# TCDM_04429 Exportin 1, Trypanosoma cruzi

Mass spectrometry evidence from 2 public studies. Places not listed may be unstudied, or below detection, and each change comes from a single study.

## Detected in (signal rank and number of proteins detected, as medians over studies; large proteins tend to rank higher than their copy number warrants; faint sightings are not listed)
cultured cells (Trypanosoma cruzi with Rattus norvegicus)	#480 of 3100 (1 study)
cultured cells	#1100 of 3400 (2 studies, 700 to 1500)

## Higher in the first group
Trypanosoma cruzi Sylvio X10 amastigotes purified from infected H9-C2 cardiomyocyte cultures vs Trypanosoma cruzi Sylvio X10 epimastigotes from axenic culture | amastigotes vs epimastigotes | 1.6× (n=4)